Pseudomonas aeruginosa PA5133, M23ase beta-sheet core domain-containing protein

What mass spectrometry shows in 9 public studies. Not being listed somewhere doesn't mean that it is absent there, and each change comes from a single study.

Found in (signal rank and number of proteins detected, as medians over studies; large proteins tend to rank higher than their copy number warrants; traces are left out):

- cultured cells (Pseudomonas aeruginosa with Pseudomonas phage phiKZ) — no. 930 of 3000 (2 studies, 670 to 1200)
- cultured cells (Pseudomonas aeruginosa with Pseudomonas phage WCHPA-P1) — no. 1200 of 3400 (1 study)
- cultured cells — no. 1500 of 3300 (7 studies, 670 to 2000)

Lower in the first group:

- oxaborole-resistant mutant 11 vs wild type — Pseudomonas aeruginosa cultured in LB medium to early stationary phase — 1.5-fold (n=4)